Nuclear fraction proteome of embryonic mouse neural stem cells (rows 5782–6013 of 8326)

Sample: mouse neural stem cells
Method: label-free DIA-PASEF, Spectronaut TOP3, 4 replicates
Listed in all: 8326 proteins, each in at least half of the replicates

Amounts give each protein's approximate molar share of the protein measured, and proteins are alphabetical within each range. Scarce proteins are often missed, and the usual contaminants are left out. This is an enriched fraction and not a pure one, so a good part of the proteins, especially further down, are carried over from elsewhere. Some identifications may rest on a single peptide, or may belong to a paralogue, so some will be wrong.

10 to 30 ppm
Aar2, Protein AAR2 homolog
Abcc5, ATP-binding cassette sub-family C member 5 [known location: basolateral cell membrane and Golgi]
Abr, Active breakpoint cluster region-related protein [known location: cell projection and dendritic spine]
Acot2, Acyl-coenzyme A thioesterase 2, mitochondrial [known location: mitochondrion]
Acox3, Peroxisomal acyl-coenzyme A oxidase 3 [known location: peroxisome]
Adissp, Adipose-secreted signaling protein [known location: secreted]
Adprs, ADP-ribosylhydrolase ARH3 [known location: nucleus and cytoplasm]
Akap4, A-kinase anchor protein 4 [known location: cell projection and cilium]
Aktip, AKT-interacting protein [known location: cytoplasm and cell membrane]
Alkbh1, Nucleic acid dioxygenase ALKBH1 [known location: nucleus]
Angel2, Protein angel homolog 2
Apeh, Acylamino-acid-releasing enzyme [known location: cytoplasm]
Appl1, DCC-interacting protein 13-alpha [known location: early endosome membrane and nucleus]
Arfrp1, ADP-ribosylation factor-related protein 1 [known location: Golgi]
Arg2, Arginase-2, mitochondrial [known location: mitochondrion]
Ash1l, Histone-lysine N-methyltransferase ASH1L [known location: nucleus and cell junction]
Atp2b4, Plasma membrane calcium-transporting ATPase 4 [known location: membrane and cell projection]
Axin1, Axin-1 [known location: cytoplasm and nucleus]
B3gat3, Galactosylgalactosylxylosylprotein 3-beta-glucuronosyltransferase 3 [known location: Golgi]
B4gat1, Beta-1,4-glucuronyltransferase 1 [known location: Golgi]
Bahd1, Bromo adjacent homology domain-containing 1 protein [known location: nucleus and chromosome]
Bbs2, BBSome complex member BBS2 [known location: cell projection and cilium membrane]
Bdp1, Transcription factor TFIIIB component B'' homolog [known location: nucleus]
Bicd1, Protein bicaudal D homolog 1 [known location: Golgi]
Blzf1, Golgin-45 [known location: Golgi]
Bnip3l, BCL2/adenovirus E1B 19 kDa protein-interacting protein 3-like [known location: nucleus and endoplasmic reticulum]
Bok, Bcl-2-related ovarian killer protein [known location: mitochondrion and endoplasmic reticulum]
Bpgm, Bisphosphoglycerate mutase
Bpnt1, 3'(2'),5'-bisphosphate nucleotidase 1
Cend1, Cell cycle exit and neuronal differentiation protein 1 [known location: membrane]
Cenpb, Major centromere autoantigen B [known location: nucleus and chromosome]
Cep20, Centrosomal protein 20 [known location: cytoplasm and cytoskeleton]
Cep290, Centrosomal protein of 290 kDa [known location: cytoplasm and cytoskeleton]
Cep97, Centrosomal protein of 97 kDa [known location: cytoplasm and cytoskeleton]
Chchd6, MICOS complex subunit Mic25 [known location: mitochondrion]
Clcn1, Chloride channel protein 1 [known location: cell membrane and sarcolemma]
Clcn6, H(+)/Cl(-) exchange transporter 6 [known location: late endosome membrane]
Clk2, Dual specificity protein kinase CLK2 [known location: nucleus]
Clk4, Dual specificity protein kinase CLK4 [known location: nucleus]
Clybl, Citramalyl-CoA lyase, mitochondrial [known location: mitochondrion]
Cntnap1, Contactin-associated protein 1 [known location: membrane and cell junction]
Cntrl, Centriolin [known location: cytoplasm and cytoskeleton]
Coasy, Bifunctional coenzyme A synthase [known location: cytoplasm and mitochondrion]
Col3a1, Collagen alpha-1(III) chain [known location: secreted and extracellular space]
Commd9, COMM domain-containing protein 9 [known location: nucleus and cytoplasmic vesicle]
Coq5, 2-methoxy-6-polyprenyl-1,4-benzoquinol methylase, mitochondrial [known location: mitochondrion]
Cpt1a, Carnitine O-palmitoyltransferase 1, liver isoform [known location: mitochondrion]
Creg1, Protein CREG1 [known location: secreted]
Dcbld2, Discoidin, CUB and LCCL domain-containing protein 2 [known location: membrane]
Dcp1b, mRNA-decapping enzyme 1B [known location: cytoplasm and nucleus]
Dctpp1, dCTP pyrophosphatase 1 [known location: cytoplasm and cytosol]
Ddx28, Probable ATP-dependent RNA helicase DDX28 [known location: nucleus and mitochondrion]
Desi1, Desumoylating isopeptidase 1 [known location: cytoplasm and nucleus]
Dicer1, Endoribonuclease Dicer [known location: cytoplasm]
Dll3, Delta-like protein 3 [known location: membrane]
Dock8, Dedicator of cytokinesis protein 8 [known location: cytoplasm and cell membrane]
Dock9, Dedicator of cytokinesis protein 9 [known location: endomembrane system]
Dpcd, Protein DPCD
Dpy19l4, Probable C-mannosyltransferase DPY19L4 [known location: membrane]
Dtna, Dystrobrevin alpha [known location: cytoplasm and synapse]
E0CYV9, Uncharacterized protein C4orf54 homolog
Ears2, Nondiscriminating glutamyl-tRNA synthetase EARS2, mitochondrial [known location: mitochondrion]
Ece1, Endothelin-converting enzyme 1 [known location: cell membrane]
Enoph1, Enolase-phosphatase E1 [known location: cytoplasm and nucleus]
Fam120c, Constitutive coactivator of PPAR-gamma-like protein 2
Fam20b, Glycosaminoglycan xylosylkinase [known location: Golgi]
Fam234a, Protein FAM234A [known location: membrane]
Fam91a1, Protein FAM91A1 [known location: Golgi and cytoplasmic vesicle]
Fancd2, Fanconi anemia group D2 protein homolog [known location: nucleus]
Fgfrl1, Fibroblast growth factor receptor-like 1 [known location: cell membrane]
Fhod1, FH1/FH2 domain-containing protein 1 [known location: cytoplasm and cytosol]
Fkbp11, Peptidyl-prolyl cis-trans isomerase FKBP11 [known location: membrane]
Fli1, Friend leukemia integration 1 transcription factor [known location: nucleus]
Flywch2, FLYWCH family member 2
Fmc1, Protein FMC1 homolog [known location: mitochondrion]
Fstl1, Follistatin-related protein 1 [known location: secreted]
Garem2, GRB2-associated and regulator of MAPK protein 2
Gatb, Glutamyl-tRNA(Gln) amidotransferase subunit B, mitochondrial [known location: mitochondrion]
Gcfc2, Intron Large complex component GCFC2 [known location: nucleus and nucleoplasm]
Gga2, ADP-ribosylation factor-binding protein GGA2 [known location: Golgi and endosome membrane]
Ggh, Gamma-glutamyl hydrolase [known location: secreted and extracellular space]
Gins3, DNA replication complex GINS protein PSF3 [known location: nucleus and chromosome]
Glt8d1, Glycosyltransferase 8 domain-containing protein 1 [known location: membrane]
Gltp, Glycolipid transfer protein [known location: cytoplasm]
Gm2a, Ganglioside GM2 activator [known location: lysosome]
Gmds, GDP-mannose 4,6 dehydratase
Gpank1, G patch domain and ankyrin repeat-containing protein 1
Gprc5b, G-protein coupled receptor family C group 5 member B [known location: cell membrane and cytoplasmic vesicle membrane]
Gripap1, GRIP1-associated protein 1 [known location: early endosome membrane and recycling endosome membrane]
Gtpbp6, Putative GTP-binding protein 6
Guk1, Guanylate kinase [known location: photoreceptor inner segment and cytoplasm]
Gyg1, Glycogenin-1 [known location: cytoplasm and nucleus]
Hsf2, Heat shock factor protein 2 [known location: cytoplasm and nucleus]
Hypk, Huntingtin-interacting protein K [known location: nucleus and cytoplasm]
Ift25, Intraflagellar transport protein 25 homolog [known location: cell projection and cilium]
Igsf21, Immunoglobulin superfamily member 21 [known location: postsynaptic cell membrane]
Itga1, Integrin alpha-1 [known location: membrane]
Jade3, Protein Jade-3
Kdsr, 3-ketodihydrosphingosine reductase [known location: endoplasmic reticulum]
Kiaa0319l, Dyslexia-associated protein KIAA0319-like protein [known location: cytoplasmic granule membrane and Golgi]
Kif26a, Kinesin-like protein KIF26A [known location: cytoplasm and cytoskeleton]
Klhdc8b, Kelch domain-containing protein 8B [known location: cytoplasm and midbody]
Klhl13, Kelch-like protein 13
Krt8, Keratin, type II cytoskeletal 8 [known location: cytoplasm and nucleus]
Lpar2, Lysophosphatidic acid receptor 2 [known location: cell surface and cell membrane]
Lrig1, Leucine-rich repeats and immunoglobulin-like domains protein 1 [known location: cell membrane]
Lrrc8d, Volume-regulated anion channel subunit LRRC8D [known location: cell membrane and endoplasmic reticulum]
Map3k4, Mitogen-activated protein kinase kinase kinase 4 [known location: cytoplasm and perinuclear region]
Mapk9, Mitogen-activated protein kinase 9 [known location: cytoplasm and nucleus]
Mgrn1, E3 ubiquitin-protein ligase MGRN1 [known location: early endosome and cytoplasm]
Mier3, Mesoderm induction early response protein 3 [known location: nucleus]
Miga1, Mitoguardin 1 [known location: mitochondrion]
Mks1, Tectonic-like complex member MKS1 [known location: cytoplasm and cytoskeleton]
Mmaa, Methylmalonic aciduria type A homolog, mitochondrial [known location: mitochondrion and cytoplasm]
Mpp1, 55 kDa erythrocyte membrane protein [known location: cell membrane and cell projection]
Mrpl30, Large ribosomal subunit protein uL30m [known location: mitochondrion]
Mrpl32, Large ribosomal subunit protein bL32m [known location: mitochondrion]
Mrtfb, Myocardin-related transcription factor B [known location: nucleus]
Mterf4, Transcription termination factor 4, mitochondrial [known location: mitochondrion]
Mthfsd, Methenyltetrahydrofolate synthase domain-containing protein
Mtmr6, Phosphatidylinositol-3,5-bisphosphate 3-phosphatase MTMR6 [known location: cytoplasm and endoplasmic reticulum]
Mtnd4l, NADH-ubiquinone oxidoreductase chain 4L [known location: mitochondrion]
Mtrf1l, Peptide chain release factor 1-like, mitochondrial [known location: mitochondrion]
Myorg, Myogenesis-regulating glycosidase [known location: nucleus and endoplasmic reticulum]
Naf1, H/ACA ribonucleoprotein complex non-core subunit NAF1 [known location: cytoplasm and nucleus]
Nceh1, Neutral cholesterol ester hydrolase 1 [known location: cell membrane and microsome]
Nhlh1, Helix-loop-helix protein 1 [known location: nucleus]
Notch3, Neurogenic locus notch homolog protein 3 [known location: cell membrane and nucleus]
Nrxn2, Neurexin-2 [known location: presynaptic cell membrane]
Nthl1, Endonuclease III-like protein 1 [known location: nucleus and mitochondrion]
Nudt5, ADP-sugar pyrophosphatase [known location: nucleus]
Otud7b, OTU domain-containing protein 7B [known location: cytoplasm and nucleus]
Pak5, Serine/threonine-protein kinase PAK 5 [known location: mitochondrion and cytoplasm]
Parvb, Beta-parvin [known location: cell junction and focal adhesion]
Pbp2, Phosphatidylethanolamine-binding protein 2 [known location: cytoplasm]
Pclo, Protein piccolo [known location: presynaptic active zone]
Pecam1, Platelet endothelial cell adhesion molecule [known location: cell membrane and membrane raft]
Pip4k2c, Phosphatidylinositol 5-phosphate 4-kinase type-2 gamma [known location: endoplasmic reticulum and cytoplasm]
Pitpna, Phosphatidylinositol transfer protein alpha isoform [known location: cytoplasm and nucleus]
Pitpnm2, Membrane-associated phosphatidylinositol transfer protein 2 [known location: endomembrane system and cytoplasm]
Plcb2, 1-phosphatidylinositol 4,5-bisphosphate phosphodiesterase beta-2
Polr3g, DNA-directed RNA polymerase III subunit RPC7 [known location: nucleus and cytoplasm]
Ppp1r12b, Protein phosphatase 1 regulatory subunit 12B [known location: cytoplasm and cytoskeleton]
Ppp3cb, Serine/threonine-protein phosphatase 2B catalytic subunit beta isoform [known location: cytoplasm]
Ppp5c, Serine/threonine-protein phosphatase 5 [known location: nucleus and cytoplasm]
Prex1, Phosphatidylinositol 3,4,5-trisphosphate-dependent Rac exchanger 1 protein [known location: cytoplasm and cytosol]
Prkab1, 5'-AMP-activated protein kinase subunit beta-1
Prkg2, cGMP-dependent protein kinase 2 [known location: apical cell membrane and cell membrane]
Proser3, Proline and serine-rich protein 3 [known location: cytoplasm and cytoskeleton]
Prpsap1, Phosphoribosyl pyrophosphate synthase-associated protein 1
Prune1, Exopolyphosphatase PRUNE1 [known location: cytoplasm and nucleus]
Psmg2, Proteasome assembly chaperone 2 [known location: nucleus]
Ptpmt1, Phosphatidylglycerophosphatase and protein-tyrosine phosphatase 1 [known location: mitochondrion]
Ptpn12, Tyrosine-protein phosphatase non-receptor type 12 [known location: cytoplasm and cell junction]
Ptpn23, Tyrosine-protein phosphatase non-receptor type 23 [known location: nucleus and cytoplasm]
Q3UE31, Uncharacterized protein KIAA0930 homolog
Q8VE95, UPF0598 protein C8orf82 homolog
Q9CR55, UPF0547 protein C16orf87 homolog
Rab3d, Ras-related protein Rab-3D [known location: cell membrane]
Rab3ip, Rab-3A-interacting protein [known location: cytoplasm and nucleus]
Rabl6, Rab-like protein 6 [known location: nucleus and cytoplasm]
Rbp1, Retinol-binding protein 1 [known location: cytoplasm and lipid droplet]
Repin1, DNA-binding protein REPIN1 [known location: nucleus and cytoplasm]
Rfx4, Transcription factor RFX4 [known location: nucleus]
Rilpl1, RILP-like protein 1 [known location: cytoplasm and cytosol]
Rmc1, Regulator of MON1-CCZ1 complex [known location: lysosome and late endosome membrane]
Rmi1, RecQ-mediated genome instability protein 1 [known location: nucleus]
Rnf170, E3 ubiquitin-protein ligase RNF170 [known location: endoplasmic reticulum]
Rnf8, E3 ubiquitin-protein ligase RNF8 [known location: nucleus and cytoplasm]
Rpgrip1l, Protein fantom [known location: cytoplasm and cytoskeleton]
Rragd, Ras-related GTP-binding protein D [known location: cytoplasm and nucleus]
Sall3, Sal-like protein 3 [known location: nucleus]
Sbno1, Protein strawberry notch homolog 1 [known location: nucleus]
Sdr39u1, Epimerase family protein SDR39U1
Sec22a, Vesicle-trafficking protein SEC22a [known location: endoplasmic reticulum]
Serhl, Serine hydrolase-like protein [known location: cytoplasm and perinuclear region]
Serinc1, Serine incorporator 1 [known location: endoplasmic reticulum]
Sh3rf1, E3 ubiquitin-protein ligase SH3RF1 [known location: cytoplasm and perinuclear region]
Slc20a1, Sodium-dependent phosphate transporter 1 [known location: cell membrane]
Slc25a22, Mitochondrial glutamate carrier 1 [known location: mitochondrion]
Slc25a29, Mitochondrial basic amino acids transporter [known location: mitochondrion]
Slc35f1, Solute carrier family 35 member F1 [known location: cytoplasmic vesicle and secretory vesicle]
Slitrk5, SLIT and NTRK-like protein 5 [known location: membrane]
Snrnp25, U11/U12 small nuclear ribonucleoprotein 25 kDa protein [known location: nucleus]
Sod1, Superoxide dismutase [Cu-Zn] [known location: cytoplasm and nucleus]
Sstr2, Somatostatin receptor type 2 [known location: cell membrane and cytoplasm]
Stk16, Serine/threonine-protein kinase 16 [known location: cytoplasm and perinuclear region]
Strada, STE20-related kinase adapter protein alpha [known location: nucleus and cytoplasm]
Taf9b, Transcription initiation factor TFIID subunit 9B [known location: nucleus]
Tbc1d10a, TBC1 domain family member 10A [known location: cell projection and microvillus]
Tbc1d15, TBC1 domain family member 15 [known location: cytoplasm]
Tbc1d31, TBC1 domain family member 31 [known location: cytoplasm and cytoskeleton]
Tbc1d4, TBC1 domain family member 4 [known location: cytoplasm]
Tbcd, Tubulin-specific chaperone D [known location: cell junction and tight junction]
Tbck, TBC domain-containing protein kinase-like protein [known location: cytoplasm and cytoskeleton]
Tcf19, Transcription factor 19-like protein [known location: nucleus]
Tead3, Transcriptional enhancer factor TEF-5 [known location: nucleus]
Telo2, Telomere length regulation protein TEL2 homolog [known location: cytoplasm and membrane]
Thumpd1, THUMP domain-containing protein 1
Tiprl, TIP41-like protein [known location: cytoplasm]
Tmem128, Transmembrane protein 128 [known location: membrane]
Tmem63b, Mechanosensitive cation channel TMEM63B [known location: cell membrane and endoplasmic reticulum]
Tnrc6c, Trinucleotide repeat-containing gene 6C protein
Tp53, Cellular tumor antigen p53 [known location: cytoplasm and nucleus]
Trappc12, Trafficking protein particle complex subunit 12 [known location: endoplasmic reticulum and nucleus]
Trappc2, Trafficking protein particle complex subunit 2 [known location: cytoplasm and perinuclear region]
Trim16, Tripartite motif-containing protein 16 [known location: cytoplasm]
Trmt61a, tRNA (adenine(58)-N(1))-methyltransferase catalytic subunit TRMT61A [known location: nucleus]
Tspan15, Tetraspanin-15 [known location: cell membrane and late endosome membrane]
Tspan7, Tetraspanin-7 [known location: membrane]
Tspan9, Tetraspanin-9 [known location: membrane]
Tssc4, U5 small nuclear ribonucleoprotein TSSC4 [known location: nucleus and cytoplasm]
Tubgcp6, Gamma-tubulin complex component 6 [known location: cytoplasm and cytoskeleton]
Uxs1, UDP-glucuronic acid decarboxylase 1 [known location: Golgi]
Vps13c, Intermembrane lipid transfer protein VPS13C [known location: mitochondrion and lipid droplet]
Vps26c, Vacuolar protein sorting-associated protein 26C [known location: endosome]
Vps8, Vacuolar protein sorting-associated protein 8 homolog
Vps9d1, VPS9 domain-containing protein 1
Washc1, WASH complex subunit 1 [known location: early endosome membrane and recycling endosome membrane]
Wdcp, WD repeat and coiled-coil-containing protein
Zbtb41, Zinc finger and BTB domain-containing protein 41 [known location: nucleus]
Zbtb9, Zinc finger and BTB domain-containing protein 9 [known location: nucleus]
Zc4h2, Zinc finger C4H2 domain-containing protein [known location: cytoplasm and nucleus]
Zdhhc3, Palmitoyltransferase ZDHHC3 [known location: Golgi]
Zfyve27, Protrudin [known location: recycling endosome membrane and endoplasmic reticulum]
Zic5, Zinc finger protein ZIC 5 [known location: nucleus]
Zik1, Zinc finger protein interacting with ribonucleoprotein K [known location: nucleus]
Znf260, Zinc finger protein 260 [known location: nucleus]
Znf335, Zinc finger protein 335 [known location: nucleus]
Znf354c, Zinc finger protein 354C [known location: nucleus and cytoplasm]
Znf507, Zinc finger protein 507 [known location: nucleus]
Zyg11b, Protein zyg-11 homolog B